Title: Aldh16a1 Aldehyde dehydrogenase family 16 member A1 in Cricetulus griseus

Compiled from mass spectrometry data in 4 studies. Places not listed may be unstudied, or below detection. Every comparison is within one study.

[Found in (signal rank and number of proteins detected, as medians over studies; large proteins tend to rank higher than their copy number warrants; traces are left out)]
  CHO-K1 cells; #390 of 3700 (4 studies, 300 to 910)
  CHO-K1GS cells; #1900 of 4700 (1 study)

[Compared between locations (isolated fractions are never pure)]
  small extracellular vesicles vs soluble host cell protein, late death phase — Cricetulus griseus CHO-K1 cells — quantified only in EV late death (n=2)